**PRDX6 Peroxiredoxin 6, Chlorocebus sabaeus**

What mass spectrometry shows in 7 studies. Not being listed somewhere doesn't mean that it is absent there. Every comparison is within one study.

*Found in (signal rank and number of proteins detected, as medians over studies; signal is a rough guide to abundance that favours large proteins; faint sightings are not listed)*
COS-7 cells	#160 of 7900 (1 study)
Vero E6 cells (Chlorocebus sabaeus with Severe acute respiratory syndrome coronavirus 2)	#130 of 2900 (6 studies, 96 to 2100)
Vero E6 cells	#1300 of 5100 (2 studies, 250 to 2400)